Homo sapiens F8VP03, DUF3456 domain-containing protein

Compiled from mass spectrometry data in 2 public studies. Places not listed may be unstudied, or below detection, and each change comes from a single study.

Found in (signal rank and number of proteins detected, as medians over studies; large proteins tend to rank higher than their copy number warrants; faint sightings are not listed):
- MAST109 cells [no. 710 of 8700 (1 study)]
- KCNR cells [no. 760 of 8700 (1 study)]
- Mast97 cells [no. 780 of 8700 (1 study)]
- SEM cells [no. 2200 of 8100 (1 study)]